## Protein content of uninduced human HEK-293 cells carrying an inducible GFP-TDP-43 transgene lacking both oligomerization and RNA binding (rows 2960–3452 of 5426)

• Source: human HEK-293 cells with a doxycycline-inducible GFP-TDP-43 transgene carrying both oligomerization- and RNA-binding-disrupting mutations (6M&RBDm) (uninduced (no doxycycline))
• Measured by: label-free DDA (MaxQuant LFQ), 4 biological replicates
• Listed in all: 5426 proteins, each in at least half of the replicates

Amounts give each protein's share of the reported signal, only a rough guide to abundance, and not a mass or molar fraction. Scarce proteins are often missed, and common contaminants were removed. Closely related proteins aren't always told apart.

Gene name,Protein,Abundance (ppm)
RPE,Ribulose-phosphate 3-epimerase,24
VPS25,Vacuolar protein-sorting-associated protein 25,24
NDUFS2,"NADH dehydrogenase [ubiquinone] iron-sulfur protein 2, mitochondrial",24
ALDH5A1,"Succinate-semialdehyde dehydrogenase, mitochondrial",24
RPUSD2,Pseudouridylate synthase RPUSD2,24
NDUFA13,NADH dehydrogenase [ubiquinone] 1 alpha subcomplex subunit 13,24
CDC34,Ubiquitin-conjugating enzyme E2 R1,24
KMT2D,Histone-lysine N-methyltransferase 2D,24
SSNA1,Microtubule nucleation factor SSNA1,24
CPSF4,Cleavage and polyadenylation specificity factor subunit 4,24
TIMM10,Mitochondrial import inner membrane translocase subunit Tim10,24
HOOK3,Protein Hook homolog 3,24
PSMG2,Proteasome assembly chaperone 2,24
CASP7,Caspase-7,24
MRPL55,Large ribosomal subunit protein mL55,24
EFL1,Elongation factor-like GTPase 1,24
STAU2,Double-stranded RNA-binding protein Staufen homolog 2,24
GYS1,"Glycogen [starch] synthase, muscle",24
FAM111B,Serine protease FAM111B,24
COG7,Conserved oligomeric Golgi complex subunit 7,24
ATG13,Autophagy-related protein 13,24
CTSC,Dipeptidyl peptidase 1,24
SCLY,Selenocysteine lyase,24
MAPK3,Mitogen-activated protein kinase 3,24
VWA8,von Willebrand factor A domain-containing protein 8,24
HARS2,"Histidine--tRNA ligase, mitochondrial",24
ANAPC2,Anaphase-promoting complex subunit 2,24
PDXK,Pyridoxal kinase,24
CNOT2,CCR4-NOT transcription complex subunit 2,24
XRCC3,DNA repair protein XRCC3,24
ABCB1,ATP-dependent translocase ABCB1,24
PGRMC2,Membrane-associated progesterone receptor component 2,24
SETD2,Histone-lysine N-methyltransferase SETD2,24
RBM19,Probable RNA-binding protein 19,24
UBXN4,UBX domain-containing protein 4,24
TRA2A,Transformer-2 protein homolog alpha,24
BABAM1,BRISC and BRCA1-A complex member 1,23
POLR2D,DNA-directed RNA polymerase II subunit RPB4,23
ATP1A3,Sodium/potassium-transporting ATPase subunit alpha-3,23
POLB,DNA polymerase beta,23
SAMD4B,Protein Smaug homolog 2,23
RSRC1,Serine/Arginine-related protein 53,23
TERF2,Telomeric repeat-binding factor 2,23
VAC14,Protein VAC14 homolog,23
TACC1,Transforming acidic coiled-coil-containing protein 1,23
GCLC,Glutamate--cysteine ligase catalytic subunit,23
TRAPPC8,Trafficking protein particle complex subunit 8,23
CNOT10,CCR4-NOT transcription complex subunit 10,23
LEMD2,LEM domain-containing protein 2,23
BRD7,Bromodomain-containing protein 7,23
ATXN7L3B,Ataxin-7-like protein 3B,23
PPM1F,Protein phosphatase 1F,23
STX5,Syntaxin-5,23
ASPSCR1,Tether containing UBX domain for GLUT4,23
ARFGEF2,Brefeldin A-inhibited guanine nucleotide-exchange protein 2,23
PIK3R4,Phosphoinositide 3-kinase regulatory subunit 4,23
MRPL57,Large ribosomal subunit protein mL63,23
KGD4,Alpha-ketoglutarate dehydrogenase component 4,23
MRFAP1,MORF4 family-associated protein 1,23
SLIT2,Slit homolog 2 protein,23
HSPA12A,Heat shock 70 kDa protein 12A,23
CAMSAP2,Calmodulin-regulated spectrin-associated protein 2,23
XRCC4,DNA repair protein XRCC4,23
NAGK,N-acetyl-D-glucosamine kinase,23
GPX4,Phospholipid hydroperoxide glutathione peroxidase GPX4,23
SEC24B,Protein transport protein Sec24B,23
PLK1,Serine/threonine-protein kinase PLK1,23
HSBP1,Heat shock factor-binding protein 1,23
TAF10,Transcription initiation factor TFIID subunit 10,23
VAMP7,Vesicle-associated membrane protein 7,23
TMEM209,Transmembrane protein 209,23
WDR11,WD repeat-containing protein 11,23
GSK3B,Glycogen synthase kinase-3 beta,23
KTI12,Protein KTI12 homolog,23
DUS2,tRNA-dihydrouridine(20) synthase [NAD(P)+]-like,23
POLR3C,DNA-directed RNA polymerase III subunit RPC3,23
ERBIN,Erbin,23
ARG2,"Arginase-2, mitochondrial",23
MTR,Methionine synthase,23
SRFBP1,Serum response factor-binding protein 1,23
WDR33,pre-mRNA 3' end processing protein WDR33,23
ACTR10,Actin-related protein 10,23
SYPL1,Synaptophysin-like protein 1,23
MED4,Mediator of RNA polymerase II transcription subunit 4,23
SNRPD1,Small nuclear ribonucleoprotein Sm D1,23
RIOX1,Ribosomal oxygenase 1,23
DPP9,Dipeptidyl peptidase 9,23
MACROD1,ADP-ribose glycohydrolase MACROD1,23
SCPEP1,Retinoid-inducible serine carboxypeptidase,23
NUDT1,Oxidized purine nucleoside triphosphate hydrolase,23
ELP3,Elongator complex protein 3,23
APIP,Methylthioribulose-1-phosphate dehydratase,23
DCTN3,Dynactin subunit 3,23
SNTB2,Beta-2-syntrophin,23
SLC38A2,Sodium-coupled neutral amino acid symporter 2,23
MPDZ,Multiple PDZ domain protein,23
OTUD4,OTU domain-containing protein 4,22
GPN1,GPN-loop GTPase 1,22
AFF4,AF4/FMR2 family member 4,22
GBA1,Lysosomal acid glucosylceramidase,22
SLC29A1,Equilibrative nucleoside transporter 1,22
TMEM165,Putative divalent cation/proton antiporter TMEM165,22
OXR1,Oxidation resistance protein 1,22
PIGT,GPI-anchor transamidase component PIGT,22
SPIN1,Spindlin-1,22
GOLM2,Protein GOLM2,22
PXN,Paxillin,22
GPX1,Glutathione peroxidase 1,22
METTL13,eEF1A lysine and N-terminal methyltransferase,22
WRAP53,Telomerase Cajal body protein 1,22
CDK5,Cyclin-dependent kinase 5,22
ERCC6L,DNA excision repair protein ERCC-6-like,22
APOOL,MICOS complex subunit MIC27,22
RINT1,RAD50-interacting protein 1,22
MIER1,Mesoderm induction early response protein 1,22
UBE4A,Ubiquitin conjugation factor E4 A,22
ANK3,Ankyrin-3,22
MECP2,Methyl-CpG-binding protein 2,22
OBSL1,Obscurin-like protein 1,22
TMUB1,Transmembrane and ubiquitin-like domain-containing protein 1,22
ERO1B,ERO1-like protein beta,22
GNPNAT1,Glucosamine 6-phosphate N-acetyltransferase,22
PEX5,Peroxisomal targeting signal 1 receptor,22
MORC2,ATPase MORC2,22
GPD1L,Glycerol-3-phosphate dehydrogenase 1-like protein,22
RNASET2,Ribonuclease T2,22
DPM3,Dolichol-phosphate mannosyltransferase subunit 3,22
AIF1L,Allograft inflammatory factor 1-like,22
MRGBP,MRG/MORF4L-binding protein,22
FNTA,Protein farnesyltransferase/geranylgeranyltransferase type-1 subunit alpha,22
HSCB,Iron-sulfur cluster co-chaperone protein HscB,22
RPL37A,Large ribosomal subunit protein eL43,22
PTK2,Focal adhesion kinase 1,22
CEP85,Centrosomal protein of 85 kDa,22
SMAP1,Stromal membrane-associated protein 1,22
HSPA2,Heat shock-related 70 kDa protein 2,22
ECD,Protein ecdysoneless homolog,22
GALNT7,N-acetylgalactosaminyltransferase 7,22
CDS2,Phosphatidate cytidylyltransferase 2,22
SREK1,Splicing regulatory glutamine/lysine-rich protein 1,22
TBC1D4,TBC1 domain family member 4,22
CDKN2C,Cyclin-dependent kinase 4 inhibitor C,22
RECQL5,ATP-dependent DNA helicase Q5,22
PDIA5,Protein disulfide-isomerase A5,22
XPNPEP3,Xaa-Pro aminopeptidase 3,22
EPS8,Epidermal growth factor receptor kinase substrate 8,22
MICU1,"Calcium uptake protein 1, mitochondrial",22
CCDC85C,Coiled-coil domain-containing protein 85C,22
BABAM2,BRISC and BRCA1-A complex member 2,22
IWS1,Protein IWS1 homolog,22
SRBD1,S1 RNA-binding domain-containing protein 1,22
RELCH,RAB11-binding protein RELCH,22
ILK,Scaffold protein ILK,22
THTPA,Thiamine-triphosphatase,22
SMARCA1,SWI/SNF-related matrix-associated actin-dependent regulator of chromatin subfamily A member 1,22
POLR3B,DNA-directed RNA polymerase III subunit RPC2,22
CNPY3,Protein canopy homolog 3,22
TRNT1,"CCA tRNA nucleotidyltransferase 1, mitochondrial",22
OCRL,Inositol polyphosphate 5-phosphatase OCRL,22
RB1,Retinoblastoma-associated protein,22
MED10,Mediator of RNA polymerase II transcription subunit 10,22
GAK,Cyclin-G-associated kinase,22
MRPS33,Small ribosomal subunit protein mS33,22
MGME1,Mitochondrial genome maintenance exonuclease 1,21
TTC5,Tetratricopeptide repeat protein 5,21
DVL2,Segment polarity protein dishevelled homolog DVL-2,21
MON2,Protein MON2 homolog,21
PIP4K2B,Phosphatidylinositol 5-phosphate 4-kinase type-2 beta,21
SMAD4,Mothers against decapentaplegic homolog 4,21
SLC19A1,Reduced folate transporter,21
ATRX,Transcriptional regulator ATRX,21
MRPS14,Small ribosomal subunit protein uS14m,21
MORF4L1,Mortality factor 4-like protein 1,21
TSPYL1,Testis-specific Y-encoded-like protein 1,21
ALDH6A1,"Methylmalonate-semialdehyde/malonate-semialdehyde dehydrogenase [acylating], mitochondrial",21
WARS2,"Tryptophan--tRNA ligase, mitochondrial",21
MRPL14,Large ribosomal subunit protein uL14m,21
MPP7,MAGUK p55 subfamily member 7,21
TOLLIP,Toll-interacting protein,21
HIP1R,Huntingtin-interacting protein 1-related protein,21
IMP3,U3 small nucleolar ribonucleoprotein protein IMP3,21
PRKCI,Protein kinase C iota type,21
DHX40,Probable ATP-dependent RNA helicase DHX40,21
GYG1,Glycogenin-1,21
MOCS3,Adenylyltransferase and sulfurtransferase MOCS3,21
ZMAT2,Zinc finger matrin-type protein 2,21
SKP2,S-phase kinase-associated protein 2,21
PALS1,Protein PALS1,21
ARL8A,ADP-ribosylation factor-like protein 8A,21
AIDA,"Axin interactor, dorsalization-associated protein",21
NADK2,"NAD kinase 2, mitochondrial",21
NHERF2,Na(+)/H(+) exchange regulatory cofactor NHE-RF2,21
DPF2,Zinc finger protein ubi-d4,21
POU2F1,"POU domain, class 2, transcription factor 1",21
SFXN2,Sideroflexin-2,21
CACNA2D1,Voltage-dependent calcium channel subunit alpha-2/delta-1,21
CDC45,Cell division control protein 45 homolog,21
ARIH2,E3 ubiquitin-protein ligase ARIH2,21
C11orf54,Ester hydrolase C11orf54,21
PPP1CB,Serine/threonine-protein phosphatase PP1-beta catalytic subunit,21
DRAP1,Dr1-associated corepressor,21
CUSTOS,Protein CUSTOS,21
ARHGEF12,Rho guanine nucleotide exchange factor 12,21
MYO1E,Unconventional myosin-Ie,21
SETDB1,Histone-lysine N-methyltransferase SETDB1,21
ABHD10,"Palmitoyl-protein thioesterase ABHD10, mitochondrial",21
HLTF,Helicase-like transcription factor,21
ZNF384,Zinc finger protein 384,21
WRNIP1,ATPase WRNIP1,21
WASHC4,WASH complex subunit 4,21
SPCS1,Signal peptidase complex subunit 1,21
TBC1D10B,TBC1 domain family member 10B,21
C6orf120,UPF0669 protein C6orf120,21
CRMP1,Dihydropyrimidinase-related protein 1,21
MTARC2,Mitochondrial amidoxime reducing component 2,21
CEP43,Centrosomal protein 43,21
ITSN1,Intersectin-1,21
JUN,Transcription factor Jun,21
KAT7,Histone acetyltransferase KAT7,21
IFT25,Intraflagellar transport protein 25 homolog,21
CYB5R1,NADH-cytochrome b5 reductase 1,21
SBNO1,Protein strawberry notch homolog 1,21
PCLAF,PCNA-associated factor,21
HMGN5,High mobility group nucleosome-binding domain-containing protein 5,21
NEDD1,Protein NEDD1,20
PAK1IP1,p21-activated protein kinase-interacting protein 1,20
CDKAL1,Threonylcarbamoyladenosine tRNA methylthiotransferase,20
ABHD14B,Putative protein-lysine deacylase ABHD14B,20
CDK7,Cyclin-dependent kinase 7,20
MOSPD2,Motile sperm domain-containing protein 2,20
GINS1,DNA replication complex GINS protein PSF1,20
RAP2C,Ras-related protein Rap-2c,20
TAOK1,Serine/threonine-protein kinase TAO1,20
WASF2,Actin-binding protein WASF2,20
TCF20,Transcription factor 20,20
CDK2AP1/CDK2AP2,Cyclin-dependent kinase 2-associated protein 1,20
EXOSC5,Exosome complex component RRP46,20
FAM91A1,Protein FAM91A1,20
CUTC,Copper homeostasis protein cutC homolog,20
CLU,Clusterin,20
SERPINB1,Leukocyte elastase inhibitor,20
CHML,Rab proteins geranylgeranyltransferase component A 2,20
CHEK1,Serine/threonine-protein kinase Chk1,20
EDRF1,Erythroid differentiation-related factor 1,20
PHKB,Phosphorylase b kinase regulatory subunit beta,20
UBQLN2,Ubiquilin-2,20
ATP6V1G1,V-type proton ATPase subunit G 1,20
CCNT1,Cyclin-T1,20
IRAK1,Interleukin-1 receptor-associated kinase 1,20
AGO2,Protein argonaute-2,20
TMED7,Transmembrane emp24 domain-containing protein 7,20
STX17,Syntaxin-17,20
RTCA,RNA 3'-terminal phosphate cyclase,20
LCMT1,Leucine carboxyl methyltransferase 1,20
ERI1,3'-5' exoribonuclease 1,20
KIF21A,Kinesin-like protein KIF21A,20
PDLIM7,PDZ and LIM domain protein 7,20
GID8,Glucose-induced degradation protein 8 homolog,20
ATP6V0A1,V-type proton ATPase 116 kDa subunit a 1,20
UACA,Uveal autoantigen with coiled-coil domains and ankyrin repeats,20
RAI1,Retinoic acid-induced protein 1,20
ZGPAT,Zinc finger CCCH-type with G patch domain-containing protein,20
NCBP2,Nuclear cap-binding protein subunit 2,20
MRPS28,Small ribosomal subunit protein bS1m,20
HOMER1,Homer protein homolog 1,20
PPIL2,RING-type E3 ubiquitin-protein ligase PPIL2,20
THOC6,THO complex subunit 6,20
SELENBP1,Methanethiol oxidase,20
KMT2A,Histone-lysine N-methyltransferase 2A,20
EXOSC3,Exosome complex component RRP40,20
TSEN2,tRNA-splicing endonuclease subunit Sen2,20
SLC25A19,Mitochondrial thiamine pyrophosphate carrier,20
GCA,Grancalcin,20
NOM1,Nucleolar MIF4G domain-containing protein 1,20
UQCC1,Ubiquinol-cytochrome c reductase complex assembly factor 1,20
APOL2,Apolipoprotein L2,20
DNAJC1,DnaJ homolog subfamily C member 1,20
MRPL32,Large ribosomal subunit protein bL32m,20
TRIM24,Transcription intermediary factor 1-alpha,20
FHOD1,FH1/FH2 domain-containing protein 1,20
CSNK1E,Casein kinase I isoform epsilon,20
BET1,BET1 homolog,20
ISCU,Iron-sulfur cluster assembly enzyme ISCU,20
TDP1,Tyrosyl-DNA phosphodiesterase 1,20
CSRP1,Cysteine and glycine-rich protein 1,20
AKT2,RAC-beta serine/threonine-protein kinase,20
DCAF1,DDB1- and CUL4-associated factor 1,20
ERCC4,DNA repair endonuclease XPF,20
TUBB3,Tubulin beta-3 chain,20
KIF14,Kinesin-like protein KIF14,20
FAHD1,"Oxaloacetate tautomerase FAHD1, mitochondrial",20
EXOC6,Exocyst complex component 6,20
ZNF143,Zinc finger protein 143,20
WDR48,WD repeat-containing protein 48,19
TXNL4A,Thioredoxin-like protein 4A,19
GTF2E2,Transcription initiation factor IIE subunit beta,19
ZNF106,Zinc finger protein 106,19
ACTR1B,Beta-centractin,19
PRAF2,PRA1 family protein 2,19
SUN1,SUN domain-containing protein 1,19
RELA,Transcription factor p65,19
TELO2,Telomere length regulation protein TEL2 homolog,19
TTC33,Tetratricopeptide repeat protein 33,19
NCAPH2,Condensin-2 complex subunit H2,19
SRP19,Signal recognition particle 19 kDa protein,19
TM9SF2,Transmembrane 9 superfamily member 2,19
HIP1,Huntingtin-interacting protein 1,19
MTMR6,"Phosphatidylinositol-3,5-bisphosphate 3-phosphatase MTMR6",19
SATB1,DNA-binding protein SATB1,19
NDUFA3,NADH dehydrogenase [ubiquinone] 1 alpha subcomplex subunit 3,19
AURKB,Aurora kinase B,19
TNPO2,Transportin-2,19
ABHD12,Lysophosphatidylserine lipase ABHD12,19
RAP1A,Ras-related protein Rap-1A,19
GNAI1,Guanine nucleotide-binding protein G(i) subunit alpha-1,19
GNB4,Guanine nucleotide-binding protein subunit beta-4,19
ITCH,E3 ubiquitin-protein ligase Itchy homolog,19
TIGAR,"Fructose-2,6-bisphosphatase TIGAR",19
DDX31,ATP-dependent DNA helicase DDX31,19
SEL1L,Protein sel-1 homolog 1,19
KHDRBS3,"KH domain-containing, RNA-binding, signal transduction-associated protein 3",19
ABCB7,"Iron-sulfur clusters transporter ABCB7, mitochondrial",19
TRIOBP,TRIO and F-actin-binding protein,19
PTER,N-acetyltaurine hydrolase,19
MRPS25,Small ribosomal subunit protein mS25,19
PDXP,Chronophin,19
KIAA1671,Uncharacterized protein KIAA1671,19
PRKCD,Protein kinase C delta type,19
EXOC1,Exocyst complex component 1,19
NF1,Neurofibromin,19
BRD8,Bromodomain-containing protein 8,19
UBE2H,Ubiquitin-conjugating enzyme E2 H,19
EP300,Histone acetyltransferase p300,19
SMAD2/SMAD3,Mothers against decapentaplegic homolog 2,19
RIMOC1,RAB7A-interacting MON1-CCZ1 complex subunit 1,19
EEFSEC,Selenocysteine-specific elongation factor,19
SCML1,Sex comb on midleg-like protein 1,19
PTPRG,Receptor-type tyrosine-protein phosphatase gamma,19
AACS,Acetoacetyl-CoA synthetase,19
INTS8,Integrator complex subunit 8,19
RTN1,Reticulon-1,19
MEA1,Male-enhanced antigen 1,19
RABGAP1,Rab GTPase-activating protein 1,19
ZFAND6,AN1-type zinc finger protein 6,19
FOXK2,Forkhead box protein K2,19
CENPE,Centromere-associated protein E,19
SORT1,Sortilin,19
MAP7,Ensconsin,19
ATAD5,ATPase family AAA domain-containing protein 5,19
CHMP1A,Charged multivesicular body protein 1a,19
GOSR1,Golgi SNAP receptor complex member 1,19
ZNF703,Zinc finger protein 703,19
MIS18A,Protein Mis18-alpha,19
IFT74,Intraflagellar transport protein 74 homolog,19
MRPL48,Large ribosomal subunit protein mL48,19
CHCHD2/CHCHD2P9,Coiled-coil-helix-coiled-coil-helix domain-containing protein 2,19
SLC25A4,ADP/ATP translocase 1,19
PURB,Transcriptional regulator protein Pur-beta,19
LNPK,Endoplasmic reticulum junction formation protein lunapark,19
MAPK14,Mitogen-activated protein kinase 14,19
TUT7,Terminal uridylyltransferase 7,19
TMEM97,Sigma intracellular receptor 2,19
DHRS7B,Dehydrogenase/reductase SDR family member 7B,19
DAG1,Dystroglycan 1,19
NUDT15,Nucleotide triphosphate diphosphatase NUDT15,19
FAM98A,Protein FAM98A,18
OSTF1,Osteoclast-stimulating factor 1,18
SP1,Transcription factor Sp1,18
GGH,Gamma-glutamyl hydrolase,18
MAP4K5,Mitogen-activated protein kinase kinase kinase kinase 5,18
RAB13,Ras-related protein Rab-13,18
EIF4ENIF1,Eukaryotic translation initiation factor 4E transporter,18
SIRT2,NAD-dependent protein deacetylase sirtuin-2,18
GATB,"Glutamyl-tRNA(Gln) amidotransferase subunit B, mitochondrial",18
PPP6C,Serine/threonine-protein phosphatase 6 catalytic subunit,18
C5orf24,UPF0461 protein C5orf24,18
CCDC59,Thyroid transcription factor 1-associated protein 26,18
YAP1,Transcriptional coactivator YAP1,18
SPTLC2,Serine palmitoyltransferase 2,18
RP2,Protein XRP2,18
FAM162A,Protein FAM162A,18
RANBP9,Ran-binding protein 9,18
REEP4,Receptor expression-enhancing protein 4,18
C9orf78,Splicing factor C9orf78,18
TRIM4,E3 ubiquitin-protein ligase TRIM4,18
RAB23,Ras-related protein Rab-23,18
PRKCA,Protein kinase C alpha type,18
MAP1S,Microtubule-associated protein 1S,18
ANAPC16,Anaphase-promoting complex subunit 16,18
MED14,Mediator of RNA polymerase II transcription subunit 14,18
GON7,EKC/KEOPS complex subunit GON7,18
LRRC41,Leucine-rich repeat-containing protein 41,18
ZBTB33,Transcriptional regulator Kaiso,18
CCDC93,Coiled-coil domain-containing protein 93,18
TTF2,Transcription termination factor 2,18
ETFDH,"Electron transfer flavoprotein-ubiquinone oxidoreductase, mitochondrial",18
CERT1,Ceramide transfer protein,18
EED,Polycomb protein EED,18
DDX49,Probable ATP-dependent RNA helicase DDX49,18
MARK3,MAP/microtubule affinity-regulating kinase 3,18
COX7A2L,"Cytochrome c oxidase subunit 7A2-like, mitochondrial",18
HMGA2,High mobility group protein HMGI-C,18
RABL3,Rab-like protein 3,18
NT5DC2,5'-nucleotidase domain-containing protein 2,18
HOXA10,Homeobox protein Hox-A10,18
POLR3E,DNA-directed RNA polymerase III subunit RPC5,18
FOXC1,Forkhead box protein C1,18
MRPS21,Small ribosomal subunit protein bS21m,18
LSM2,U6 snRNA-associated Sm-like protein LSm2,18
CAMSAP1,Calmodulin-regulated spectrin-associated protein 1,18
CIT,Citron Rho-interacting kinase,18
RAB5A,Ras-related protein Rab-5A,18
PARD6B,Partitioning defective 6 homolog beta,18
GRK6,G protein-coupled receptor kinase 6,18
GLTP,Glycolipid transfer protein,18
SPC25,Kinetochore protein Spc25,18
ZCCHC3,Zinc finger CCHC domain-containing protein 3,18
MT-ATP8,ATP synthase F(0) complex subunit 8,18
ISG20L2,Interferon-stimulated 20 kDa exonuclease-like 2,18
RFTN1,Raftlin,18
SKA1,SKA complex subunit 1,18
EML2,Echinoderm microtubule-associated protein-like 2,18
CENPH,Centromere protein H,18
L1RE1,LINE-1 retrotransposable element ORF1 protein,18
BCL2L13,Bcl-2-like protein 13,18
SASS6,Spindle assembly abnormal protein 6 homolog,18
ADGRL2,Adhesion G protein-coupled receptor L2,18
EAPP,E2F-associated phosphoprotein,18
OSBPL3,Oxysterol-binding protein-related protein 3,18
ECSIT,"Evolutionarily conserved signaling intermediate in Toll pathway, mitochondrial",18
ANKRD28,Serine/threonine-protein phosphatase 6 regulatory ankyrin repeat subunit A,18
ELMOD2,ELMO domain-containing protein 2,18
RPF1,Ribosome production factor 1,18
C1orf122,Uncharacterized protein C1orf122,18
CTH,Cystathionine gamma-lyase,18
SENP3,Sentrin-specific protease 3,18
DHX57,Putative ATP-dependent RNA helicase DHX57,18
VPS52,Vacuolar protein sorting-associated protein 52 homolog,18
CNOT11,CCR4-NOT transcription complex subunit 11,18
ZNF768,Zinc finger protein 768,18
GOSR2,Golgi SNAP receptor complex member 2,18
DSN1,Kinetochore-associated protein DSN1 homolog,17
RDH13,Retinol dehydrogenase 13,17
DONSON,Protein downstream neighbor of Son,17
XIAP,E3 ubiquitin-protein ligase XIAP,17
RPAP2,Putative RNA polymerase II subunit B1 CTD phosphatase RPAP2,17
AAGAB,Alpha- and gamma-adaptin-binding protein p34,17
MXRA7,Matrix-remodeling-associated protein 7,17
C2CD5,C2 domain-containing protein 5,17
BRAP,BRCA1-associated protein,17
GDPD1,Lysophospholipase D GDPD1,17
ZNF318,Zinc finger protein 318,17
FAM107B,Protein FAM107B,17
COG2,Conserved oligomeric Golgi complex subunit 2,17
PCYOX1,Prenylcysteine oxidase 1,17
PI4KB,Phosphatidylinositol 4-kinase beta,17
TRIAP1,TP53-regulated inhibitor of apoptosis 1,17
ZFAND1,AN1-type zinc finger protein 1,17
STRIP1,Striatin-interacting protein 1,17
CGN,Cingulin,17
CSNK1A1/CSNK1A1L,Casein kinase I isoform alpha,17
MRPL21,Large ribosomal subunit protein bL21m,17
TASOR,Protein TASOR,17
DCPS,m7GpppX diphosphatase,17
PRPS2,Ribose-phosphate pyrophosphokinase 2,17
COG4,Conserved oligomeric Golgi complex subunit 4,17
PDCD2,Programmed cell death protein 2,17
TRIR,Telomerase RNA component interacting RNase,17
DHPS,Deoxyhypusine synthase,17
CAP2,Adenylyl cyclase-associated protein 2,17
EXOC3,Exocyst complex component 3,17
MRPL2,Large ribosomal subunit protein uL2m,17
PODXL,Podocalyxin,17
DNASE2,Deoxyribonuclease-2-alpha,17
CDC42EP1,Cdc42 effector protein 1,17
EXOSC8,Exosome complex component RRP43,17
MAPKAPK2,MAP kinase-activated protein kinase 2,17
SMG1,Serine/threonine-protein kinase SMG1,17
PPCDC,Phosphopantothenoylcysteine decarboxylase,17
ZC3H7B,Zinc finger CCCH domain-containing protein 7B,17
CBLL1,E3 ubiquitin-protein ligase Hakai,17
HIKESHI,Protein Hikeshi,17
PRKACB/PRKACA,cAMP-dependent protein kinase catalytic subunit beta,17
PIBF1,Progesterone-induced-blocking factor 1,17
C1orf50,Uncharacterized protein C1orf50,17
MOCS2,Molybdopterin synthase catalytic subunit,17
ERICH5,Glutamate-rich protein 5,17
ITPK1,Inositol-tetrakisphosphate 1-kinase,17
ARID2,AT-rich interactive domain-containing protein 2,17
CTTNBP2NL,CTTNBP2 N-terminal-like protein,17
PFN2,Profilin-2,17
TFAP4,Transcription factor AP-4,17
RRP36,Ribosomal RNA processing protein 36 homolog,17